## Proteins in small extracellular vesicles from uninfected human first-trimester cytotrophoblast cells (HIPEC) (rows 1–320 of 2244)

Small extracellular vesicles were purified from the culture medium of HIPEC cells, an immortalized human cytotrophoblast line derived from first-trimester placenta. Vesicles were isolated by differential ultracentrifugation followed by a density gradient, using medium depleted of bovine serum vesicles. These cells were not infected and serve as the baseline for vesicle cargo from early placental trophoblast.

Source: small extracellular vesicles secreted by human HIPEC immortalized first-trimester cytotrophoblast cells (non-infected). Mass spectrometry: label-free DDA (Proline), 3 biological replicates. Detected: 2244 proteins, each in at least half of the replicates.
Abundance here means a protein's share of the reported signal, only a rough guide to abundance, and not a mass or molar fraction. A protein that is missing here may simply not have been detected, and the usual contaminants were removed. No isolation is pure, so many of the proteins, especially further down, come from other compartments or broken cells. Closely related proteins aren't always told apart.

rank	gene name	description	abundance (ppm)	usual location
1	ANXA2	Annexin A2	48000	secreted and extracellular space
2	GCN1	Stalled ribosome sensor GCN1	34000	cytoplasm
3	HSPA8	Heat shock cognate 71 kDa protein	31000	cytoplasm and melanosome
4	PDCD6IP	Programmed cell death 6-interacting protein	31000	cytoplasm and cytosol
5	PABPC1	Polyadenylate-binding protein 1	20000	cytoplasm and stress granule
6	SDCBP	Syntenin-1	16000	cell junction and focal adhesion
7	CLTC	Clathrin heavy chain 1	16000	cytoplasmic vesicle membrane and membrane
8	EEF1A1	Elongation factor 1-alpha 1	14000	cytoplasm and nucleus
9	PPIA	Peptidyl-prolyl cis-trans isomerase A	13000	cytoplasm and secreted
10	MYO1C	Unconventional myosin-Ic	13000	cytoplasm and nucleus
11	GAPDH	Glyceraldehyde-3-phosphate dehydrogenase	9300	cytoplasm and cytosol
12	EHD2	EH domain-containing protein 2	8500	cell membrane and membrane
13	ANXA6	Annexin A6	8300	cytoplasm and melanosome
14	ITGB1	Integrin beta-1	8100	cell membrane and cell projection
15	EEF2	Elongation factor 2	8100	cytoplasm and nucleus
16	FLNA	Filamin-A	7900	cytoplasm and cell cortex
17	ANXA1	Annexin A1	7600	nucleus and cytoplasm
18	MYH9	Myosin-9	7000	cytoplasm and cytoskeleton
19	MSN	Moesin	6600	cell membrane and cytoplasm
20	CFL1	Cofilin-1	6200	nucleus and cytoplasm
21	TLN1	Talin-1	5900	cell projection and ruffle membrane
22	VCL	Vinculin	5900	cell membrane and cell junction
23	ENO1	Alpha-enolase	5700	cytoplasm and cell membrane
24	ATP1A1	Sodium/potassium-transporting ATPase subunit alpha-1	5300	cell membrane and basolateral cell membrane
25	DYNC1H1	Cytoplasmic dynein 1 heavy chain 1	5100	cytoplasm and cytoskeleton
26	VIM	Vimentin	4700	cytoplasm and cytoskeleton
27	HSP90AA1	Heat shock protein HSP 90-alpha	4500	nucleus and cytoplasm
28	PRDX1	Peroxiredoxin-1	4400	cytoplasm and melanosome
29	PFN1	Profilin-1	4300	cytoplasm and cytoskeleton
30	TAGLN	Transgelin	4200	cytoplasm
31	YWHAZ	14-3-3 protein zeta/delta	4100	cytoplasm and melanosome
32	ANXA5	Annexin A5	4100	
33	TSG101	Tumor susceptibility gene 101 protein	4100	cytoplasm and early endosome membrane
34	KIF23	Kinesin-like protein KIF23	4000	nucleus and cytoplasm
35	PABPC4	Polyadenylate-binding protein 4	3900	cytoplasm
36	PKM	Pyruvate kinase PKM	3900	cytoplasm and nucleus
37	YWHAE	14-3-3 protein epsilon	3900	nucleus and cytoplasm
38	HSPA5	78 kDa glucose-regulated protein	3900	
39	WDR1	WD repeat-containing protein 1	3800	cytoplasm and cytoskeleton
40	IQGAP1	Ras GTPase-activating-like protein IQGAP1	3800	cell membrane and nucleus
41	RACGAP1	Rac GTPase-activating protein 1	3600	nucleus and cytoplasm
42	HSP90AB1	Heat shock protein HSP 90-beta	3600	cytoplasm and melanosome
43	EHD1	EH domain-containing protein 1	3500	recycling endosome membrane and early endosome membrane
44	CHMP4B	Charged multivesicular body protein 4b	3400	cytoplasm and cytosol
45	LDHB	L-lactate dehydrogenase B chain	3300	cytoplasm and mitochondrion
46	FLNC	Filamin-C	3200	cytoplasm and membrane
47	VCP	Transitional endoplasmic reticulum ATPase	3200	cytoplasm and cytosol
48	ALDOA	Fructose-bisphosphate aldolase A	3100	cytoplasm and myofibril
49	ATP5F1A	ATP synthase F(1) complex subunit alpha, mitochondrial	3000	mitochondrion and cell membrane
50	ATP5F1B	ATP synthase F(1) complex subunit beta, mitochondrial	3000	mitochondrion
51	EIF4A1	Eukaryotic initiation factor 4A-I	2900	cytoplasm and perinuclear region
52	PCBP2	Poly(rC)-binding protein 2	2900	nucleus and cytoplasm
53	HSPA2	Heat shock-related 70 kDa protein 2	2800	cytoplasm and cytoskeleton
54	SH3GL1	Endophilin-A2	2800	cytoplasm and early endosome membrane
55	KPNB1	Importin subunit beta-1	2700	cytoplasm and nucleus
56	TUBB	Tubulin beta chain	2700	cytoplasm and cytoskeleton
57	DNAJA1	DnaJ homolog subfamily A member 1	2600	membrane and cytoplasm
58	ACLY	ATP-citrate synthase	2600	cytoplasm and cytosol
59	RAN	GTP-binding nuclear protein Ran	2600	nucleus and cytoplasm
60	GNB1	Guanine nucleotide-binding protein G(I)/G(S)/G(T) subunit beta-1	2600	
61	CLIC4	Chloride intracellular channel protein 4	2600	cytoplasm and cytoskeleton
62	ACTN1	Alpha-actinin-1	2600	cytoplasm and cytoskeleton
63	PACSIN2	Protein kinase C and casein kinase substrate in neurons protein 2	2500	cytoplasm and cytoskeleton
64	CDC42	Cell division control protein 42 homolog	2500	cell membrane and cytoplasm
65	CALR	Calreticulin	2500	endoplasmic reticulum and cytoplasm
66	HSPA6	Heat shock 70 kDa protein 6	2400	
67	ITGB3	Integrin beta-3	2400	cell membrane and cell projection
68	EEF1G	Elongation factor 1-gamma	2400	
69	DNAJA2	DnaJ homolog subfamily A member 2	2400	membrane
70	TPI1	Triosephosphate isomerase	2400	cytoplasm
71	H4C1	Histone H4	2400	nucleus and chromosome
72	RPS3	Small ribosomal subunit protein uS3	2300	cytoplasm and nucleus
73	RAC1	Ras-related C3 botulinum toxin substrate 1	2300	cell membrane and melanosome
74	DDX3X	ATP-dependent RNA helicase DDX3X	2300	cell membrane and nucleus
75	GLRX3	Glutaredoxin-3	2300	cytoplasm and cytosol
76	RPS4X	Small ribosomal subunit protein eS4, X isoform	2200	cytoplasm and nucleus
77	PCLO	Protein piccolo	2200	presynaptic active zone
78	PDIA3	Protein disulfide-isomerase A3	2100	endoplasmic reticulum and melanosome
79	AHNAK	Neuroblast differentiation-associated protein AHNAK	2000	nucleus
80	HSPD1	60 kDa heat shock protein, mitochondrial	2000	mitochondrion
81	RACK1	Small ribosomal subunit protein RACK1	2000	cell membrane and cytoplasm
82	ACTN4	Alpha-actinin-4	2000	nucleus and cytoplasm
83	DSTN	Destrin	2000	
84	GSTP1	Glutathione S-transferase P	2000	cytoplasm and mitochondrion
85	HSP90B1	Endoplasmin	1900	endoplasmic reticulum and sarcoplasmic reticulum lumen
86	FN1	Fibronectin	1900	secreted and extracellular space
87	RAB7A	Ras-related protein Rab-7a	1900	cytoplasmic vesicle and phagosome membrane
88	RAB35	Ras-related protein Rab-35	1800	cell membrane and membrane
89	HNRNPU	Heterogeneous nuclear ribonucleoprotein U	1800	nucleus and chromosome
90	FARP1	FERM, ARHGEF and pleckstrin domain-containing protein 1	1800	cell membrane and synapse
91	APOE	Apolipoprotein E	1800	secreted and extracellular space
92	MYL6	Myosin light polypeptide 6	1800	
93	MFGE8	Lactadherin	1800	membrane and secreted
94	CAV1	Caveolin-1	1800	Golgi and cell membrane
95	PGK1	Phosphoglycerate kinase 1	1800	cytoplasm and cytosol
96	PGAM1	Phosphoglycerate mutase 1	1800	
97	SERPINH1	Serpin H1	1700	endoplasmic reticulum
98	MYH10	Myosin-10	1700	cell projection and lamellipodium
99	CCT8	T-complex protein 1 subunit theta	1700	cytoplasm and cytoskeleton
100	CD9	CD9 antigen	1700	cell membrane and membrane
101	FLNB	Filamin-B	1700	cytoplasm and cell cortex
102	ADAM10	Disintegrin and metalloproteinase domain-containing protein 10	1700	cell membrane and Golgi
103	EIF3M	Eukaryotic translation initiation factor 3 subunit M	1700	cytoplasm
104	CCT2	T-complex protein 1 subunit beta	1700	cytoplasm
105	CCT4	T-complex protein 1 subunit delta	1700	cytoplasm and melanosome
106	CCT3	T-complex protein 1 subunit gamma	1700	cytoplasm
107	RRAS2	Ras-related protein R-Ras2	1700	cell membrane and Golgi
108	ARF6	ADP-ribosylation factor 6	1600	cytoplasm and cytosol
109	PACSIN3	Protein kinase C and casein kinase substrate in neurons protein 3	1600	cytoplasm and cell membrane
110	JUP	Junction plakoglobin	1600	cell junction and adherens junction
111	ITCH	E3 ubiquitin-protein ligase Itchy homolog	1600	cell membrane and cytoplasm
112	SLC3A2	Amino acid transporter heavy chain SLC3A2	1600	apical cell membrane and cell membrane
113	MYO1B	Unconventional myosin-Ib	1600	
114	RPLP0	Large ribosomal subunit protein uL10	1600	nucleus and cytoplasm
115	VDAC2	Non-selective voltage-gated ion channel VDAC2	1600	mitochondrion and membrane
116	IST1	IST1 homolog	1600	cytoplasmic vesicle and cytoplasm
117	STIP1	Stress-induced-phosphoprotein 1	1600	cytoplasm and nucleus
118	CCT7	T-complex protein 1 subunit eta	1600	cytoplasm
119	RPS3A	Small ribosomal subunit protein eS1	1600	cytoplasm and nucleus
120	HNRNPK	Heterogeneous nuclear ribonucleoprotein K	1600	cytoplasm and nucleus
121	ITGAV	Integrin alpha-V	1500	cell membrane and cell junction
122	CFL2	Cofilin-2	1500	nucleus and cytoplasm
123	C3	Complement C3	1500	secreted and cell surface
124	EIF4A3	Eukaryotic initiation factor 4A-III	1500	nucleus and cytoplasm
125	TSPAN4	Tetraspanin-4	1500	cell membrane
126	CEP55	Centrosomal protein of 55 kDa	1500	cytoplasm and cytoskeleton
127	CCT6A	T-complex protein 1 subunit zeta	1500	cytoplasm
128	EIF5A	Eukaryotic translation initiation factor 5A-1	1500	cytoplasm and nucleus
129	TUBA4A	Tubulin alpha-4A chain	1500	cytoplasm and cytoskeleton
130	CHMP2A	Charged multivesicular body protein 2a	1400	late endosome membrane and nucleus
131	FSCN1	Fascin	1400	cytoplasm and cytosol
132	RPS16	Small ribosomal subunit protein uS9	1400	cytoplasm and nucleus
133	CTNNA1	Catenin alpha-1	1400	cytoplasm and cytoskeleton
134	FERMT2	Fermitin family homolog 2	1400	cytoplasm and cell cortex
135	UPF1	Regulator of nonsense transcripts 1	1400	cytoplasm and p-body
136	RPSA	Small ribosomal subunit protein uS2	1400	cell membrane and cytoplasm
137	TCP1	T-complex protein 1 subunit alpha	1400	cytoplasm and cytosol
138	GDI2	Rab GDP dissociation inhibitor beta	1400	cytoplasm and membrane
139	EEF1D	Elongation factor 1-delta	1400	nucleus
140	HNRNPA1	Heterogeneous nuclear ribonucleoprotein A1	1400	nucleus and cytoplasm
141	GNAI2	Guanine nucleotide-binding protein G(i) subunit alpha-2	1300	cytoplasm and cytoskeleton
142	RPS11	Small ribosomal subunit protein uS17	1300	cytoplasm and nucleus
143	VPS28	Vacuolar protein sorting-associated protein 28 homolog	1300	cell membrane and late endosome membrane
144	AHCY	Adenosylhomocysteinase	1300	cytoplasm and melanosome
145	CSE1L	Exportin-2	1300	cytoplasm and nucleus
146	TPM4	Tropomyosin alpha-4 chain	1300	cytoplasm and cytoskeleton
147	AP2B1	AP-2 complex subunit beta	1300	cell membrane and membrane
148	CCT5	T-complex protein 1 subunit epsilon	1300	cytoplasm and cytoskeleton
149	CLIC1	Chloride intracellular channel protein 1	1300	nucleus and cytoplasm
150	GLIPR2	Golgi-associated plant pathogenesis-related protein 1	1200	Golgi
151	CAPZB	F-actin-capping protein subunit beta	1200	cytoplasm and cytoskeleton
152	TPT1	Translationally-controlled tumor protein	1200	cytoplasm
153	PLXNB2	Plexin-B2	1200	cell membrane
154	RPL7A	Large ribosomal subunit protein eL8	1200	cytoplasm
155	PCBP1	Poly(rC)-binding protein 1	1200	nucleus and cytoplasm
156	PHB2	Prohibitin-2	1200	mitochondrion and cytoplasm
157	MDH2	Malate dehydrogenase, mitochondrial	1200	mitochondrion
158	RDX	Radixin	1200	cell membrane and cytoplasm
159	CHMP1A	Charged multivesicular body protein 1a	1200	cytoplasm and endosome membrane
160	MYOF	Myoferlin	1200	cell membrane and nucleus
161	EHD4	EH domain-containing protein 4	1200	early endosome membrane and recycling endosome membrane
162	VDAC1	Non-selective voltage-gated ion channel VDAC1	1200	mitochondrion and cell membrane
163	ACTB	Actin, cytoplasmic 1	1200	cytoplasm and cytoskeleton
164	YWHAH	14-3-3 protein eta	1200	
165	RPL3	Large ribosomal subunit protein uL3	1100	nucleus and nucleolus
166	STXBP3	Syntaxin-binding protein 3	1100	cytoplasm and cytosol
167	ST13	Hsc70-interacting protein	1100	cytoplasm
168	LMNA	Prelamin-A/C	1100	nucleus and nucleoplasm
169	EPHA2	Ephrin type-A receptor 2	1100	cell membrane and cell projection
170	GSN	Gelsolin	1100	cytoplasm and cytoskeleton
171	HSPA4	Heat shock 70 kDa protein 4	1100	cytoplasm
172	GNAS	Guanine nucleotide-binding protein G(s) subunit alpha isoforms XLas	1100	cell membrane and apical cell membrane
173	HSPA9	Stress-70 protein, mitochondrial	1100	
174	FKBP1A	Peptidyl-prolyl cis-trans isomerase FKBP1A	1100	cytoplasm and cytosol
175	DDX39B	Spliceosome RNA helicase DDX39B	1100	nucleus and cytoplasm
176	TAGLN2	Transgelin-2	1100	
177	S100A10	Protein S100-A10	1100	
178	GNB2	Guanine nucleotide-binding protein G(I)/G(S)/G(T) subunit beta-2	1100	cytoplasm and perinuclear region
179	TGM2	Protein-glutamine gamma-glutamyltransferase 2	1100	cytoplasm and cytosol
180	IGSF8	Immunoglobulin superfamily member 8	1100	cell membrane
181	NCKAP1	Nck-associated protein 1	1100	cell membrane and cell projection
182	ANXA11	Annexin A11	1000	cytoplasm and melanosome
183	ACTR3	Actin-related protein 3	1000	cytoplasm and cytoskeleton
184	VPS4A	Vacuolar protein sorting-associated protein 4A	1000	late endosome membrane and midbody
185	GRB2	Growth factor receptor-bound protein 2	1000	nucleus and cytoplasm
186	PSMD2	26S proteasome non-ATPase regulatory subunit 2	1000	
187	P4HB	Protein disulfide-isomerase	1000	endoplasmic reticulum and melanosome
188	PDCD6	Programmed cell death protein 6	1000	endoplasmic reticulum and cytoplasmic vesicle
189	VAT1	Synaptic vesicle membrane protein VAT-1 homolog	990	cytoplasm and mitochondrion
190	AP2M1	AP-2 complex subunit mu	990	cell membrane and membrane
191	GJA1	Gap junction alpha-1 protein	980	cell membrane and cell junction
192	PLSCR3	Phospholipid scramblase 3	970	mitochondrion and nucleus
193	TUBB8	Tubulin beta-8 chain	970	cytoplasm and cytoskeleton
194	GNAI3	Guanine nucleotide-binding protein G(i) subunit alpha-3	970	cytoplasm and cell membrane
195	CKB	Creatine kinase B-type	970	cytoplasm and cytosol
196	ENO3	Beta-enolase	960	cytoplasm
197	ITGA6	Integrin alpha-6	960	cell membrane
198	ILF3	Interleukin enhancer-binding factor 3	950	nucleus and nucleolus
199	CTNND1	Catenin delta-1	950	cell junction and adherens junction
200	MET	Hepatocyte growth factor receptor	940	membrane and secreted
201	CD44	CD44 antigen	940	cell membrane and cell projection
202	GLUD1	Glutamate dehydrogenase 1, mitochondrial	940	mitochondrion and endoplasmic reticulum
203	RAB2A	Ras-related protein Rab-2A	940	endoplasmic reticulum and melanosome
204	HSPG2	Basement membrane-specific heparan sulfate proteoglycan core protein	940	secreted and extracellular space
205	CSPG4	Chondroitin sulfate proteoglycan 4	930	cell membrane and apical cell membrane
206	PPP2R1A	Serine/threonine-protein phosphatase 2A 65 kDa regulatory subunit A alpha isoform	930	cytoplasm and nucleus
207	ANXA4	Annexin A4	920	zymogen granule membrane
208	ITGA3	Integrin alpha-3	920	cell membrane and cell projection
209	PSMD3	26S proteasome non-ATPase regulatory subunit 3	910	
210	ILF2	Interleukin enhancer-binding factor 2	910	nucleus and nucleolus
211	KIF5B	Kinesin-1 heavy chain	900	cytoplasm and cytoskeleton
212	RHOG	Rho-related GTP-binding protein RhoG	890	cell membrane
213	RAB33B	Ras-related protein Rab-33B	890	Golgi and preautophagosomal structure membrane
214	CANX	Calnexin	880	endoplasmic reticulum and mitochondrion
215	EPB41L2	Band 4.1-like protein 2	880	cytoplasm and cytoskeleton
216	NME2	Nucleoside diphosphate kinase B	870	cytoplasm and cell projection
217	RAB15	Ras-related protein Rab-15	870	cell membrane
218	RPL10	Large ribosomal subunit protein uL16	870	cytoplasm
219	RUVBL2	RuvB-like 2	860	nucleus and nucleoplasm
220	RPS8	Small ribosomal subunit protein eS8	860	cytoplasm and membrane
221	RPN1	Dolichyl-diphosphooligosaccharide--protein glycosyltransferase subunit 1	860	endoplasmic reticulum and melanosome
222	S100A11	Protein S100-A11	850	cytoplasm and nucleus
223	PHGDH	D-3-phosphoglycerate dehydrogenase	850	
224	CAPN5	Calpain-5	850	
225	RPL6	Large ribosomal subunit protein eL6	850	cytoplasm and cytosol
226	YWHAG	14-3-3 protein gamma	850	cytoplasm and cytosol
227	PSMD11	26S proteasome non-ATPase regulatory subunit 11	850	nucleus and cytoplasm
228	RPS13	Small ribosomal subunit protein uS15	830	cytoplasm and nucleus
229	RPL4	Large ribosomal subunit protein uL4	830	cytoplasm
230	MPP6	MAGUK p55 subfamily member 6	820	
231	CAP1	Adenylyl cyclase-associated protein 1	820	cell membrane
232	RAB14	Ras-related protein Rab-14	820	recycling endosome and early endosome membrane
233	RPS9	Small ribosomal subunit protein uS4	820	cytoplasm and nucleus
234	RPS18	Small ribosomal subunit protein uS13	810	cytoplasm
235	RHOA	Transforming protein RhoA	810	cell membrane and cytoplasm
236	RAP1B	Ras-related protein Rap-1b	800	cell membrane and cytoplasm
237	MOV10	Helicase MOV-10	790	cytoplasm and p-body
238	ACTR2	Actin-related protein 2	790	cytoplasm and cytoskeleton
239	RUVBL1	RuvB-like 1	780	nucleus and nucleoplasm
240	PHB	Prohibitin	770	
241	COPA	Coatomer subunit alpha	770	cytoplasm and Golgi
242	CD2AP	CD2-associated protein	770	cytoplasm and cytoskeleton
243	RPS7	Small ribosomal subunit protein eS7	770	cytoplasm and cytoskeleton
244	AP2A2	AP-2 complex subunit alpha-2	770	cell membrane and membrane
245	PSMD1	26S proteasome non-ATPase regulatory subunit 1	770	
246	ANXA8	Annexin A8	770	
247	ATP2A2	Sarcoplasmic/endoplasmic reticulum calcium ATPase 2	760	endoplasmic reticulum and sarcoplasmic reticulum membrane
248	PPIB	Peptidyl-prolyl cis-trans isomerase B	760	virion and endoplasmic reticulum
249	MVP	Major vault protein	760	cytoplasm and nucleus
250	ACTG1	Actin, cytoplasmic 2	760	cytoplasm and cytoskeleton
251	AARS1	Alanine--tRNA ligase, cytoplasmic	760	cytoplasm and nucleus
252	PA2G4	Proliferation-associated protein 2G4	760	cytoplasm and nucleus
253	SHMT2	Serine hydroxymethyltransferase, mitochondrial	750	mitochondrion and cytoplasm
254	STX4	Syntaxin-4	750	cell membrane and cell projection
255	CASK	Peripheral plasma membrane protein CASK	750	nucleus and cytoplasm
256	SNX18	Sorting nexin-18	740	endomembrane system and endosome membrane
257	YWHAQ	14-3-3 protein theta	740	cytoplasm
258	GARS1	Glycine--tRNA ligase	730	cytoplasm and cell projection
259	CAND1	Cullin-associated NEDD8-dissociated protein 1	730	cytoplasm and nucleus
260	CTNNB1	Catenin beta-1	730	cytoplasm and nucleus
261	SEPTIN7	Septin-7	730	cytoplasm and chromosome
262	RPS15A	Small ribosomal subunit protein uS8	730	cytoplasm and nucleus
263	RPL8	Large ribosomal subunit protein uL2	730	cytoplasm
264	ATP1B1	Sodium/potassium-transporting ATPase subunit beta-1	730	cell membrane and apical cell membrane
265	LDHA	L-lactate dehydrogenase A chain	720	cytoplasm
266	RPL5	Large ribosomal subunit protein uL18	710	cytoplasm and nucleus
267	YWHAB	14-3-3 protein beta/alpha	700	cytoplasm and melanosome
268	DPYSL2	Dihydropyrimidinase-related protein 2	700	cytoplasm and cytosol
269	RTN3	Reticulon-3	700	endoplasmic reticulum and Golgi
270	NAALAD2	N-acetylated-alpha-linked acidic dipeptidase 2	700	cell membrane
271	CAVIN1	Caveolae-associated protein 1	700	membrane and caveola
272	ABCC1	Multidrug resistance-associated protein 1	700	cell membrane and basolateral cell membrane
273	TUBB6	Tubulin beta-6 chain	690	cytoplasm and cytoskeleton
274	UBA1	Ubiquitin-like modifier-activating enzyme 1	690	cytoplasm and mitochondrion
275	RPL7	Large ribosomal subunit protein uL30	690	cytoplasm
276	ANXA3	Annexin A3	690	
277	PTPN23	Tyrosine-protein phosphatase non-receptor type 23	680	nucleus and cytoplasm
278	SNX9	Sorting nexin-9	680	cytoplasmic vesicle membrane and cell membrane
279	PSMD13	26S proteasome non-ATPase regulatory subunit 13	680	
280	SND1	Staphylococcal nuclease domain-containing protein 1	680	cytoplasm and nucleus
281	PSMC3	26S proteasome regulatory subunit 6A	670	cytoplasm and nucleus
282	ARPC2	Actin-related protein 2/3 complex subunit 2	670	cytoplasm and cytoskeleton
283	CALM1	Calmodulin-1	670	cytoplasm and cytoskeleton
284	TRAP1	Heat shock protein 75 kDa, mitochondrial	670	mitochondrion
285	RAB10	Ras-related protein Rab-10	660	cytoplasmic vesicle membrane and Golgi
286	DIP2B	Disco-interacting protein 2 homolog B	660	cell projection and dendrite
287	RPLP2	Large ribosomal subunit protein P2	660	
288	RPS12	Small ribosomal subunit protein eS12	660	cytoplasm and nucleus
289	ITGA5	Integrin alpha-5	660	cell membrane and cell junction
290	COL6A1	Collagen alpha-1(VI) chain	660	secreted and extracellular space
291	RAB18	Ras-related protein Rab-18	650	endoplasmic reticulum and Golgi
292	EIF2S3	Eukaryotic translation initiation factor 2 subunit 3	650	cytoplasm and cytosol
293	CHMP3	Charged multivesicular body protein 3	650	cytoplasm and cytosol
294	PLCD1	1-phosphatidylinositol 4,5-bisphosphate phosphodiesterase delta-1	640	
295	PSMC2	26S proteasome regulatory subunit 7	640	cytoplasm
296	SNX33	Sorting nexin-33	640	cytoplasm and cytosol
297	RRM1	Ribonucleoside-diphosphate reductase large subunit	630	cytoplasm
298	SLC25A3	Phosphate carrier protein, mitochondrial	630	
299	ARPC4	Actin-related protein 2/3 complex subunit 4	630	cytoplasm and cytoskeleton
300	CCDC47	PAT complex subunit CCDC47	630	endoplasmic reticulum and rough endoplasmic reticulum membrane
301	EIF3A	Eukaryotic translation initiation factor 3 subunit A	630	cytoplasm
302	ACSL4	Long-chain-fatty-acid--CoA ligase 4	630	mitochondrion and peroxisome
303	PRC1	Protein regulator of cytokinesis 1	620	nucleus and cytoplasm
304	RPS2	Small ribosomal subunit protein uS5	620	cytoplasm and nucleus
305	ARHGDIA	Rho GDP-dissociation inhibitor 1	620	cytoplasm
306	RPL23	Large ribosomal subunit protein uL14	620	cytoplasm
307	VPS4B	Vacuolar protein sorting-associated protein 4B	620	late endosome membrane
308	PSMC6	26S proteasome regulatory subunit 10B	620	cytoplasm and nucleus
309	PSMD6	26S proteasome non-ATPase regulatory subunit 6	620	
310	TUBA4B	Tubulin-like protein alpha-4B	620	cytoplasm and cytoskeleton
311	ILK	Scaffold protein ILK	610	cell junction and focal adhesion
312	RPL11	Large ribosomal subunit protein uL5	610	nucleus and nucleolus
313	SF3B3	Splicing factor 3B subunit 3	610	nucleus
314	USP5	Ubiquitin carboxyl-terminal hydrolase 5	610	cytoplasm and stress granule
315	IGF1R	Insulin-like growth factor 1 receptor	610	cell membrane
316	CSRP1	Cysteine and glycine-rich protein 1	610	nucleus
317	CDK1	Cyclin-dependent kinase 1	610	nucleus and cytoplasm
318	SEPTIN2	Septin-2	610	cytoplasm and cytoskeleton
319	PSMA1	Proteasome subunit alpha type-1	600	cytoplasm and nucleus
320	RPL15	Large ribosomal subunit protein eL15	600	cytoplasm

Classic small-vesicle cargo ranks high, including the ESCRT-associated proteins ALIX (PDCD6IP), syntenin-1 (SDCBP), TSG101 and CHMP4B, along with several annexins and integrin beta-1. Midbody proteins such as KIF23 and RACGAP1 also appear, which is consistent with the heterogeneous vesicle populations typically recovered from cultured cells.